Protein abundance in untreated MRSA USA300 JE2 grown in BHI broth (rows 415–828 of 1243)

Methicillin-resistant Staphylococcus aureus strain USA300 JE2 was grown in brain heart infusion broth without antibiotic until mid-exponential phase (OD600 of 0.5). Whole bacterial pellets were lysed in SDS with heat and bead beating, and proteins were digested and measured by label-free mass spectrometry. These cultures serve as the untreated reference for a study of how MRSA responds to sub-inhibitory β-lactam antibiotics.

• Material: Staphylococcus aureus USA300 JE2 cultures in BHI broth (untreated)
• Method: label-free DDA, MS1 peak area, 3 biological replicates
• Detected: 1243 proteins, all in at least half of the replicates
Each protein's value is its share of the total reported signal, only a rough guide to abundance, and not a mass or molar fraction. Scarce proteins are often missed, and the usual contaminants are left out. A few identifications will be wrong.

plsX (Phosphate acyltransferase): 220 ppm; SAUSA300_1369 (Pyridine nucleotide-disulfide oxidoreductase): 220 ppm; SAUSA300_2518 (Uncharacterized hydrolase SAUSA300_2518): 220 ppm; opuCc (Glycine betaine/carnitine/choline ABC transporter): 220 ppm; luxS (S-ribosylhomocysteine lyase): 220 ppm; SAUSA300_0486 (Polyribonucleotide nucleotidyltransferase): 220 ppm; thrC (Threonine synthase): 220 ppm; accD (Acetyl-coenzyme A carboxylase carboxyl transferase subunit beta): 220 ppm; dnaB (Replicative DNA helicase): 210 ppm; parC (DNA topoisomerase 4 subunit A): 210 ppm; SAUSA300_0666 (Cytokinin riboside 5'-monophosphate phosphoribohydrolase): 210 ppm; SAUSA300_2579 (N-acetylmuramoyl-L-alanine amidase domain protein): 210 ppm; SAUSA300_2085 (DUF2750 domain-containing protein): 210 ppm.
SAUSA300_2453 (ABC transporter, ATP-binding protein): 210 ppm; hpt (Hypoxanthine phosphoribosyltransferase): 210 ppm; SAUSA300_1585 (THIF-type NAD/FAD binding fold domain-containing protein): 210 ppm; SAUSA300_2473 (Alpha/beta hydrolase fold-3 domain-containing protein): 210 ppm; hemE (Uroporphyrinogen decarboxylase): 210 ppm; SAUSA300_1026 (DUF177 domain-containing protein): 200 ppm; coaBC (Coenzyme A biosynthesis bifunctional protein CoaBC): 200 ppm; folE2 (GTP cyclohydrolase FolE2): 200 ppm; SAUSA300_1710 (Putative lysophospholipase): 200 ppm; murF (UDP-N-acetylmuramoyl-tripeptide--D-alanyl-D-alanine ligase): 200 ppm; atpG (ATP synthase gamma chain): 200 ppm; lepA (Elongation factor 4): 200 ppm; SAUSA300_2400 (Glutamyl-aminopeptidase): 200 ppm.
SAUSA300_2147 (Alcohol dehydrogenase, zinc-containing): 200 ppm; pepS (Aminopeptidase PepS): 200 ppm; scdA (Iron-sulfur cluster repair protein ScdA): 200 ppm; vraR (DNA-binding response regulator): 200 ppm; pheS (Phenylalanine--tRNA ligase alpha subunit): 190 ppm; SAUSA300_2462 (Putative NAD(P)H nitroreductase SAUSA300_2462): 190 ppm; SAUSA300_1884 (CamS sex pheromone cAM373): 190 ppm; rpmI (Large ribosomal subunit protein bL35): 190 ppm; tpx (Thiol peroxidase): 190 ppm; SAUSA300_1844 (thioredoxin-dependent peroxiredoxin): 190 ppm; SAUSA300_1548 (ComE operon protein 2): 190 ppm; murG (UDP-N-acetylglucosamine--N-acetylmuramyl-(pentapeptide) pyrophosphoryl-undecaprenol N-acetylglucosamine transferase): 190 ppm; SAUSA300_1552 (bis(5'-nucleosyl)-tetraphosphatase (symmetrical)): 190 ppm.
SAUSA300_1136 (Ribosome biogenesis GTPase A): 190 ppm; SAUSA300_1797 (Uncharacterized protein): 190 ppm; SAUSA300_2431 (Putative helicase): 180 ppm; SAUSA300_2361 (Metal homeostasis protein): 180 ppm; rbfA (Ribosome-binding factor A): 180 ppm; SAUSA300_1351 (Zinc metallopeptidase): 180 ppm; era (GTPase Era): 180 ppm; SAUSA300_2298 (Multidrug resistance protein B, drug resistance transporter): 180 ppm; parE (DNA topoisomerase 4 subunit B): 180 ppm; fabH (Beta-ketoacyl-[acyl-carrier-protein] synthase III): 180 ppm; SAUSA300_0437 (Lipoprotein): 180 ppm; rpoE (Probable DNA-directed RNA polymerase subunit delta): 180 ppm; panB (3-methyl-2-oxobutanoate hydroxymethyltransferase): 180 ppm.
deoB (Phosphopentomutase): 180 ppm; SAUSA300_1729 (NERD domain-containing protein): 180 ppm; rsbW (Serine-protein kinase RsbW): 170 ppm; rpmG3 (Large ribosomal subunit protein bL33C): 170 ppm; SAUSA300_1007 (Inositol monophosphatase family protein): 170 ppm; SAUSA300_0701 (Carboxyltransferase domain-containing protein): 170 ppm; ptpA (Low molecular weight protein-tyrosine-phosphatase PtpA): 170 ppm; SAUSA300_0070 (Putative lysophospholipase): 170 ppm; pbp3 (Penicillin-binding protein 3): 170 ppm; SAUSA300_1506 (Thiamine-binding protein domain-containing protein): 170 ppm; hemG (Coproporphyrinogen III oxidase): 170 ppm; SAUSA300_1448 (Transcriptional regulator, Fur family): 170 ppm; SAUSA300_2272 (Activator of Hsp90 ATPase homologue 1-like C-terminal domain-containing protein): 170 ppm.
SAUSA300_1460 (Peptidase, M20/M25/M40 family): 170 ppm; SAUSA300_2422 (Uncharacterized oxidoreductase SAUSA300_2422): 170 ppm; map (Methionine aminopeptidase): 170 ppm; topA (DNA topoisomerase 1): 170 ppm; SAUSA300_0377 (Putative lipoprotein): 170 ppm; SAUSA300_0484 (RNA-binding S4 domain-containing protein): 170 ppm; SAUSA300_0108 (Antigen, 67 kDa): 170 ppm; hemH (Coproporphyrin III ferrochelatase): 170 ppm; SAUSA300_0042 (Transcriptional regulator): 160 ppm; SAUSA300_1261 (Putative glutamyl aminopeptidase): 160 ppm; SAUSA300_1465 (2-oxoisovalerate dehydrogenase, E1 component, beta subunit): 160 ppm; dnaA (Chromosomal replication initiator protein DnaA): 160 ppm; SAUSA300_0649 (DUF47 domain-containing protein): 160 ppm.
azoR (FMN-dependent NADH:quinone oxidoreductase): 160 ppm; mnmA (tRNA-specific 2-thiouridylase MnmA): 160 ppm; SAUSA300_1856 (DJ-1/PfpI domain-containing protein): 160 ppm; dapB (4-hydroxy-tetrahydrodipicolinate reductase): 160 ppm; smc (Chromosome partition protein Smc): 160 ppm; sirA (Iron compound ABC transporter, iron compound-binding protein SirA): 160 ppm; rpoZ (DNA-directed RNA polymerase subunit omega): 160 ppm; sdhB (Succinate dehydrogenase iron-sulfur subunit): 160 ppm; hslO (33 kDa chaperonin): 160 ppm; SAUSA300_1181 (TIGR00282 family metallophosphoesterase): 160 ppm; dps (General stress protein 20U): 160 ppm; spxA (Global transcriptional regulator Spx): 160 ppm; ltaS (Lipoteichoic acid synthase): 160 ppm.
SAUSA300_1155 (Zinc metalloprotease): 160 ppm; thyA (Thymidylate synthase): 160 ppm; narI (Respiratory nitrate reductase, gamma subunit): 160 ppm; SAUSA300_1118 (Uncharacterized protein): 150 ppm; SAUSA300_2021 (S1 RNA binding domain protein): 150 ppm; SAUSA300_0683 (Lactose phosphotransferase system repressor): 150 ppm; SAUSA300_1590 (GTP pyrophosphokinase): 150 ppm; SAUSA300_1478 (Putative lipoprotein): 150 ppm; pyrD (Dihydroorotate dehydrogenase (quinone)): 150 ppm; hemC (Porphobilinogen deaminase): 150 ppm; nagD (Acid sugar phosphatase): 150 ppm; pbpA (Penicillin-binding protein 1): 150 ppm; rsfS (Ribosomal silencing factor RsfS): 150 ppm.
mutS (DNA mismatch repair protein MutS): 150 ppm; menG (Demethylmenaquinone methyltransferase): 150 ppm; nrdI (Protein NrdI): 150 ppm; SAUSA300_1299 (TelA-like protein SAUSA300_1299): 150 ppm; xpt (Xanthine phosphoribosyltransferase): 150 ppm; SAUSA300_2255 (Monooxygenase family protein): 150 ppm; trmFO (Methylenetetrahydrofolate--tRNA-(uracil-5-)-methyltransferase TrmFO): 150 ppm; queA (S-adenosylmethionine:tRNA ribosyltransferase-isomerase): 150 ppm; ctpA (Probable CtpA-like serine protease): 140 ppm; tsaD (tRNA N6-adenosine threonylcarbamoyltransferase): 140 ppm; SAUSA300_1572 (UPF0473 protein SAUSA300_1572): 140 ppm; fmt (Fmt protein): 140 ppm; SAUSA300_2112 (YbbR-like domain-containing protein): 140 ppm.
accA (Acetyl-coenzyme A carboxylase carboxyl transferase subunit alpha): 140 ppm; tgt (Queuine tRNA-ribosyltransferase): 140 ppm; glmU (Bifunctional protein GlmU): 140 ppm; SAUSA300_2287 (Putative membrane protein): 140 ppm; gpsA (Glycerol-3-phosphate dehydrogenase [NAD(P)+]): 140 ppm; uppS (Isoprenyl transferase): 140 ppm; SAUSA300_0726 (Glycerate kinase family protein): 140 ppm; SAUSA300_0602 (Uncharacterized protein): 140 ppm; nrdD (Anaerobic ribonucleotide reductase, large subunit): 140 ppm; argR (Arginine repressor): 140 ppm; SAUSA300_1658 (DNA methylase adenine-specific domain-containing protein): 140 ppm; SAUSA300_2259 (Putative transcriptional regulator): 130 ppm; mcsB (Protein-arginine kinase): 130 ppm.
rpmH (Large ribosomal subunit protein bL34): 130 ppm; pgcA (Phosphoglucomutase): 130 ppm; SAUSA300_2236 (Acyl-CoA dehydrogenase): 130 ppm; SAUSA300_2576 (Phosphotransferase system, fructose-specific IIABC component): 130 ppm; SAUSA300_2489 (Antibiotic transport-associated protein-like protein): 130 ppm; rluB (Pseudouridine synthase): 130 ppm; aldA (Putative aldehyde dehydrogenase AldA): 130 ppm; esaA (Type VII secretion system accessory factor EsaA): 130 ppm; SAUSA300_1336 (Uncharacterized protein): 130 ppm; ampA (Cytosol aminopeptidase): 130 ppm; murC (UDP-N-acetylmuramate--L-alanine ligase): 130 ppm; SAUSA300_0177 (Acyl-CoA dehydrogenase): 130 ppm; SAUSA300_2358 (ABC transporter, permease protein): 130 ppm.
SAUSA300_0394 (FAD/NAD(P)-binding Rossmann fold Superfamily): 130 ppm; aroC (Chorismate synthase): 130 ppm; SAUSA300_2580 (Isochorismatase family protein): 130 ppm; xseB (Exodeoxyribonuclease 7 small subunit): 130 ppm; SAUSA300_2093 (DUF393 domain-containing protein): 120 ppm; purR (Pur operon repressor): 120 ppm; recN (DNA repair protein RecN): 120 ppm; gtaB (UTP--glucose-1-phosphate uridylyltransferase): 120 ppm; SAUSA300_0913 (Putative membrane protein): 120 ppm; smpB (SsrA-binding protein): 120 ppm; nfrA (NADPH-dependent oxidoreductase): 120 ppm; SAUSA300_2100 (Lytic regulatory protein): 120 ppm; ftsY (Signal recognition particle receptor FtsY): 120 ppm.
SAUSA300_1182 (Pyruvate ferredoxin oxidoreductase, alpha subunit): 120 ppm; nadK (NAD kinase): 120 ppm; aldA2 (Aldehyde dehydrogenase): 120 ppm; SAUSA300_0598 (Putative iron compound ABC transporter, iron compound-binding protein): 120 ppm; SAUSA300_0789 (Putative thioredoxin): 120 ppm; SAUSA300_1583 (Rrf2 family transcriptional regulator): 120 ppm; murI (Glutamate racemase): 120 ppm; SAUSA300_2094 (EVE domain-containing protein): 120 ppm; SAUSA300_0552 (Bacillithiol biosynthesis deacetylase BshB2): 120 ppm; ureE (Urease accessory protein UreE): 110 ppm; SAUSA300_1703 (Rhodanese-like domain protein): 110 ppm; pknB (Protein kinase): 110 ppm; SAUSA300_1183 (Pyruvate ferredoxin oxidoreductase, beta subunit): 110 ppm.
hprK (HPr kinase/phosphorylase): 110 ppm; uvrB (UvrABC system protein B): 110 ppm; SAUSA300_1004 (Uncharacterized protein): 110 ppm; walR (Transcriptional regulatory protein WalR): 110 ppm; uppP (Undecaprenyl-diphosphatase): 110 ppm; rpsN (Small ribosomal subunit protein uS14A): 110 ppm; SAUSA300_1229 (Hydrolase, haloacid dehalogenase-like family): 110 ppm; mtnN (5'-methylthioadenosine/S-adenosylhomocysteine nucleosidase): 110 ppm; SAUSA300_0382 (L-cystine uptake protein TcyP): 110 ppm; pdxT (Pyridoxal 5'-phosphate synthase subunit PdxT): 110 ppm; mtlD (Mannitol-1-phosphate 5-dehydrogenase): 110 ppm; alr (Alanine racemase): 110 ppm; SAUSA300_1086 (Putative cell-division initiation protein): 110 ppm.
SAUSA300_1740 (DUF4352 domain-containing protein): 110 ppm; rsmA (Ribosomal RNA small subunit methyltransferase A): 110 ppm; fni (Isopentenyl-diphosphate delta-isomerase): 110 ppm; rsbU (Sigma-B regulation protein): 110 ppm; SAUSA300_1864 (Putative membrane protein): 110 ppm; SAUSA300_0814 (Abi family protein): 100 ppm; treC (Alpha,alpha-phosphotrehalase): 100 ppm; dapH (2,3,4,5-tetrahydropyridine-2,6-dicarboxylate N-acetyltransferase): 100 ppm; SAUSA300_1690 (Putative thioredoxin): 100 ppm; SAUSA300_1969 (Phi77 ORF011-like protein, phage transcriptional repressor): 100 ppm; rsmH (Ribosomal RNA small subunit methyltransferase H): 100 ppm; SAUSA300_1665 (Uncharacterized protein): 100 ppm; SAUSA300_1248 (Uncharacterized protein SAUSA300_1248): 100 ppm.
purN (Phosphoribosylglycinamide formyltransferase): 100 ppm; SAUSA300_0555 (3-hexulose-6-phosphate synthase): 100 ppm; SAUSA300_1532 (Iron transporter): 100 ppm; SAUSA300_0712 (Amino acid/peptide transporter (Peptide:H+ symporter)): 100 ppm; SAUSA300_0355 (Probable acetyl-CoA acyltransferase): 100 ppm; ybaK (Cys-tRNA(Pro)/Cys-tRNA(Cys) deacylase): 99 ppm; SAUSA300_2288 (ABC transporter, ATP-binding protein): 99 ppm; SAUSA300_1240 (UPF0154 protein SAUSA300_1240): 99 ppm; nrdR (Transcriptional repressor NrdR): 98 ppm; SAUSA300_1857 (Cytosolic protein): 98 ppm; SAUSA300_0349 (DUF1398 domain-containing protein): 97 ppm; SAUSA300_1800 (Ribosomal large subunit pseudouridine synthase, RluD subfamily): 96 ppm; arcA (Arginine deiminase): 96 ppm.
dtd (D-aminoacyl-tRNA deacylase): 94 ppm; SAUSA300_1247 (Thioesterase domain-containing protein): 94 ppm; odhA (2-oxoglutarate dehydrogenase E1 component): 93 ppm; miaB (tRNA-2-methylthio-N(6)-dimethylallyladenosine synthase): 93 ppm; cshB (DEAD-box ATP-dependent RNA helicase CshB): 92 ppm; SAUSA300_0280 (ESAT-6 secretion machinery protein EssA): 92 ppm; SAUSA300_1050 (dITP/XTP pyrophosphatase): 91 ppm; ndk (Nucleoside diphosphate kinase): 91 ppm; SAUSA300_0589 (Aldo/keto reductase family protein): 91 ppm; SAUSA300_0508 (Excinuclease ABC subunit B): 91 ppm; SAUSA300_2394 (YdhG-like domain-containing protein): 90 ppm; SAUSA300_1474 (Uncharacterized protein): 89 ppm; SAUSA300_0248 (Putative teichoic acid biosynthesis protein F): 89 ppm.
estA (S-formylglutathione hydrolase): 88 ppm; thiI (Probable tRNA sulfurtransferase): 88 ppm; treP (PTS system, trehalose-specific IIBC component): 86 ppm; carB (Carbamoyl phosphate synthase large chain): 86 ppm; moaA (GTP 3',8-cyclase): 86 ppm; SAUSA300_0986 (Cytochrome D ubiquinol oxidase, subunit I): 85 ppm; mutS2 (Endonuclease MutS2): 85 ppm; dnaI (Primosomal protein DnaI): 85 ppm; galM (Aldose 1-epimerase): 84 ppm; guaC (GMP reductase): 84 ppm; SAUSA300_2163 (Uncharacterized hydrolase SAUSA300_2163): 83 ppm; pcrA (ATP-dependent DNA helicase): 83 ppm; SAUSA300_0755 (Glycolytic operon regulator): 83 ppm.
ctsR (Transcriptional regulator CtsR): 82 ppm; nupC (Pyrimidine nucleoside transport protein): 82 ppm; SAUSA300_0733 (DegV family protein): 82 ppm; hsdR (Type I restriction enzyme endonuclease subunit): 81 ppm; rlmN (Probable dual-specificity RNA methyltransferase RlmN): 80 ppm; menD (2-succinyl-5-enolpyruvyl-6-hydroxy-3-cyclohexene-1-carboxylate synthase): 80 ppm; SAUSA300_0803 (Transcriptional regulator, Cro/CI family): 80 ppm; SAUSA300_0485 (Cell-division initiation protein): 80 ppm; SAUSA300_1354 (Uncharacterized protein): 80 ppm; lyrA (Lysostaphin resistance protein A): 80 ppm; rocD (Ornithine aminotransferase): 79 ppm; SAUSA300_1793 (Calcineurin-like phosphoesterase domain-containing protein): 78 ppm; dagK (Diacylglycerol kinase): 78 ppm.
pbp4 (Penicillin-binding protein 4): 78 ppm; srrB (Sensor protein SrrB): 77 ppm; SAUSA300_0406 (Putative restriction/modification system specificity protein): 77 ppm; dnaX (DNA polymerase III subunit gamma/tau): 77 ppm; udk (Uridine kinase): 76 ppm; SAUSA300_0604 (Hydrolase, alpha/beta hydrolase fold family): 76 ppm; SAUSA300_1554 (Uncharacterized protein): 76 ppm; SAUSA300_2554 (Sulfite reductase flavoprotein): 76 ppm; polC (DNA polymerase III PolC-type): 76 ppm; SAUSA300_2504 (Acyltransferase): 76 ppm; SAUSA300_0266 (Uncharacterized protein): 76 ppm; ftsK (DNA translocase FtsK): 75 ppm; cysE (Serine acetyltransferase): 75 ppm.
atpB (ATP synthase subunit a): 74 ppm; SAUSA300_1556 (Putative GTP-binding protein): 73 ppm; SAUSA300_2578 (Putative phage infection protein): 73 ppm; SAUSA300_1456 (Alpha-amylase): 73 ppm; SAUSA300_1197 (Glutathione peroxidase): 73 ppm; murT (Lipid II isoglutaminyl synthase (glutamine-hydrolyzing) subunit MurT): 73 ppm; SAUSA300_2386 (Beta-lactamase): 73 ppm; SAUSA300_1106 (Putative lipoprotein): 73 ppm; murE (UDP-N-acetylmuramoyl-L-alanyl-D-glutamate--L-lysine ligase): 72 ppm; SAUSA300_1333 (Dynamin N-terminal domain-containing protein): 71 ppm; lysA (Diaminopimelate decarboxylase): 71 ppm; walK (Sensor protein kinase WalK): 71 ppm; gltT (Proton/sodium-glutamate symport protein): 70 ppm.
srtA (Sortase): 69 ppm; rpiA (Ribose-5-phosphate isomerase A): 69 ppm; msrR (Regulatory protein MsrR): 69 ppm; SAUSA300_1321 (Bacilliredoxin SAUSA300_1321): 68 ppm; SAUSA300_2317 (Putative zinc-binding dehydrogenase): 68 ppm; SAUSA300_1180 (Phage protein): 68 ppm; SAUSA300_2330 (DUF3139 domain-containing protein): 68 ppm; SAUSA300_0620 (ABC transporter ATP-binding protein): 68 ppm; SAUSA300_2159 (Aldo/keto reductase family protein): 67 ppm; SAUSA300_0930 (lipoate--protein ligase): 67 ppm; SAUSA300_0512 (PIN domain protein): 67 ppm; metE (5-methyltetrahydropteroyltriglutamate--homocysteine methyltransferase): 66 ppm; panE (2-dehydropantoate 2-reductase): 66 ppm.
rnr (Ribonuclease R): 65 ppm; SAUSA300_0474 (Putative endoribonuclease L-PSP): 65 ppm; SAUSA300_1534 (NfeD-like C-terminal domain-containing protein): 65 ppm; SAUSA300_1728 (Oxidoreductase, aldo/keto reductase family): 65 ppm; SAUSA300_1579 (Aminotransferase, class V): 65 ppm; SAUSA300_1520 (tRNA (Adenine-N(1))-methyltransferase): 64 ppm; SAUSA300_2432 (8-oxo-dGTP diphosphatase): 64 ppm; SAUSA300_1350 (NTP pyrophosphohydrolase MazG-like domain-containing protein): 63 ppm; ribF (Riboflavin biosynthesis protein): 63 ppm; SAUSA300_1303 (YozC): 63 ppm; SAUSA300_0574 (phosphomevalonate kinase): 63 ppm; SAUSA300_0308 (Putative hemin transport system permease protein HrtB): 63 ppm; lctP (L-lactate permease): 63 ppm.
aroA (3-phosphoshikimate 1-carboxyvinyltransferase): 63 ppm; nreC (Oxygen regulatory protein NreC): 62 ppm; SAUSA300_0419 (Uncharacterized lipoprotein SAUSA300_0419): 61 ppm; SAUSA300_2378 (Uncharacterized protein): 61 ppm; SAUSA300_0283 (Type VII secretion system protein EssC): 61 ppm; SAUSA300_2627 (2-oxoglutarate/malate translocator): 60 ppm; bshC (Putative cysteine ligase BshC): 60 ppm; hslV (ATP-dependent protease subunit HslV): 60 ppm; gntP (Gluconate permease): 60 ppm; SAUSA300_2404 (Glutamate synthase domain-containing protein): 60 ppm; tagH (Teichoic acids export ATP-binding protein TagH): 60 ppm; gltA (Citrate synthase): 60 ppm; SAUSA300_0821 (SUF system FeS assembly protein, NifU family): 60 ppm.
coaW (Type II pantothenate kinase): 58 ppm; SAUSA300_1463 (Bacilliredoxin SAUSA300_1463): 58 ppm; SAUSA300_2547 (HTH-type transcriptional regulator): 58 ppm; SAUSA300_1908 (Uncharacterized protein): 58 ppm; folC (tetrahydrofolate synthase): 58 ppm; SAUSA300_0952 (Aminotransferase): 58 ppm; SAUSA300_0590 (FMN-dependent NADPH-azoreductase): 57 ppm; SAUSA300_1302 (Uncharacterized protein SAUSA300_1302): 57 ppm; mraZ (Transcriptional regulator MraZ): 57 ppm; copZ (Copper chaperone CopZ): 57 ppm; SAUSA300_0212 (Oxidoreductase, Gfo/Idh/MocA family): 56 ppm; SAUSA300_1492 (Putative lipoprotein): 56 ppm; pepT (Peptidase T): 55 ppm.
SAUSA300_2289 (DUF805 domain-containing protein): 55 ppm; SAUSA300_2206 (Integral membrane protein): 55 ppm; SAUSA300_1519 (GTP cyclohydrolase 1 type 2 homolog): 55 ppm; SAUSA300_2296 (Esterase-like protein): 55 ppm; SAUSA300_2261 (Lactose phosphotransferase system repressor): 54 ppm; gcvT (Aminomethyltransferase): 54 ppm; SAUSA300_1020 (Glycerophosphoryl diester phosphodiesterase family protein): 53 ppm; SAUSA300_1986 (Nitroreductase family protein): 53 ppm; SAUSA300_0591 (Acetyltransferase, GNAT family): 53 ppm; SAUSA300_1172 (Peptidase, M16 family): 53 ppm; SAUSA300_1318 (DegV family protein): 53 ppm; SAUSA300_2339 (GAF domain-containing protein): 53 ppm; rnc (Ribonuclease 3): 52 ppm.
SAUSA300_0632 (Uncharacterized protein): 52 ppm; SAUSA300_2387 (NAD dependent epimerase/dehydratase family protein): 51 ppm; holB (DNA polymerase III subunit delta'): 51 ppm; SAUSA300_1082 (Pyridoxal phosphate homeostasis protein): 51 ppm; SAUSA300_2209 (Uncharacterized protein): 51 ppm; truB (tRNA pseudouridine synthase B): 51 ppm; hsdS (Type I restriction-modification enzyme, S subunit): 51 ppm; moaE (Molybdopterin synthase catalytic subunit): 51 ppm; folP (Dihydropteroate synthase): 50 ppm; SAUSA300_0687 (Putative hemolysin): 50 ppm; arcB (Ornithine carbamoyltransferase): 50 ppm; rsmG (Ribosomal RNA small subunit methyltransferase G): 50 ppm; pth (Peptidyl-tRNA hydrolase): 50 ppm.
tcaA (Membrane-associated protein TcaA): 50 ppm; SAUSA300_1171 (Peptidase M16 C-terminal domain-containing protein): 50 ppm; tmk (Thymidylate kinase): 50 ppm; isaA (Probable transglycosylase IsaA): 49 ppm; rot (HTH-type transcriptional regulator rot): 49 ppm; SAUSA300_0856 (Kinase): 49 ppm; SAUSA300_2257 (DUF1641 domain-containing protein): 49 ppm; gatD (Lipid II isoglutaminyl synthase (glutamine-hydrolyzing) subunit GatD): 49 ppm; gltB (Glutamate synthase, large subunit): 49 ppm; dacA (Diadenylate cyclase): 48 ppm; agrA (Accessory gene regulator protein A): 48 ppm; SAUSA300_1003 (Uncharacterized protein): 48 ppm; SAUSA300_0621 (Manganese transport regulator): 48 ppm.
proC (Pyrroline-5-carboxylate reductase): 48 ppm; SAUSA300_2102 (Haloacid dehalogenase-like hydrolase): 48 ppm; apt (Adenine phosphoribosyltransferase): 48 ppm; SAUSA300_2643 (Putative chromosome partioning protein, ParB family): 48 ppm; lytH (Probable cell wall amidase LytH): 48 ppm; tdk (Thymidine kinase): 47 ppm; SAUSA300_0702 (Urea amidolyase-related protein): 47 ppm; SAUSA300_2148 (Alpha/beta hydrolase): 47 ppm; sepF (Cell division protein SepF): 47 ppm; USA300HOU_1616 (Putative pre-16S rRNA nuclease): 46 ppm; SAUSA300_1624 (MutT/nudix family protein): 46 ppm; SAUSA300_2314 (CDP-glycerol glycerophosphotransferase family protein): 46 ppm; phoH (PhoH-like protein): 46 ppm.
SAUSA300_0557 (HAD-superfamily hydrolase, subfamily IA, variant 1): 46 ppm; SAUSA300_2517 (Amidohydrolase family protein): 45 ppm; SAUSA300_1892 (UPF0316 protein SAUSA300_1892): 45 ppm; mvk (mevalonate kinase): 45 ppm; SAUSA300_2065 (UDP-N-acetylglucosamine 2-epimerase (non-hydrolyzing)): 45 ppm; SAUSA300_2562 (Uncharacterized protein SAUSA300_2562): 45 ppm; msrA (Peptide methionine sulfoxide reductase MsrA): 45 ppm; SAUSA300_0468 (Hydrolase, TatD family): 44 ppm; betA (Oxygen-dependent choline dehydrogenase): 44 ppm; copB (Probable copper-transporting P-type ATPase B): 44 ppm; SAUSA300_0030 (Putative glycerophosphoryl diester phosphodiesterase): 44 ppm; SAUSA300_1449 (MutT/nudix family protein): 44 ppm; SAUSA300_1342 (YpoC-like domain-containing protein): 44 ppm.
hemB (Delta-aminolevulinic acid dehydratase): 44 ppm; SAUSA300_0025 (5'-nucleotidase family protein): 43 ppm; SAUSA300_1557 (Hydrolase, HAD-superfamily, subfamily IIIA): 43 ppm; SAUSA300_1334 (Putative membrane protein): 43 ppm; SAUSA300_1843 (D-isomer specific 2-hydroxyacid dehydrogenase family protein): 43 ppm; SAUSA300_2354 (Putative lipoprotein): 42 ppm; rpe (Ribulose-phosphate 3-epimerase): 42 ppm; SAUSA300_1174 (DUF3388 domain-containing protein): 42 ppm; SAUSA300_0427 (Na+-translocating membrane potential-generating system MpsC domain-containing protein): 41 ppm; sdrC (Serine-aspartate repeat-containing protein C): 41 ppm; SAUSA300_2324 (protein-N(pi)-phosphohistidine--sucrose phosphotransferase): 41 ppm; SAUSA300_0636 (Dihydroxyacetone kinase, DhaK subunit): 41 ppm; rqcH (Rqc2 homolog RqcH): 41 ppm.
SAUSA300_1895 (Nitric oxide synthase oxygenase): 41 ppm; SAUSA300_2447 (DUF2188 domain-containing protein): 40 ppm; SAUSA300_1580 (Bacterial luciferase family protein): 40 ppm; cbf1 (Cmp-binding-factor 1): 40 ppm; SAUSA300_0704 (ABC transporter, ATP-binding protein): 40 ppm; clfB (Clumping factor B): 40 ppm; lysP (Lysine-specific permease): 40 ppm; SAUSA300_1090 (Pseudouridine synthase): 40 ppm; addA (ATP-dependent helicase/nuclease subunit A): 39 ppm; nagA (N-acetylglucosamine-6-phosphate deacetylase): 39 ppm; coaD (Phosphopantetheine adenylyltransferase): 39 ppm.